AIP (peptidylprolyl isomerase), Macaca fascicularis [G7PP72]

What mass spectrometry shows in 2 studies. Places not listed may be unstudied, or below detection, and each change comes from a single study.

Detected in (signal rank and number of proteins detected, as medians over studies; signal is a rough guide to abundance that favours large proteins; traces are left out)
* spinal cord  #2100 of 5200 (1 study)
* cerebral cortex  #2600 of 5300 (1 study)

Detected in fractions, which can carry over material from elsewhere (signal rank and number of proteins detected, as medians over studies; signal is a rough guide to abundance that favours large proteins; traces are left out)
* cerebral cortex, synaptosomes  #970 of 7900 (1 study)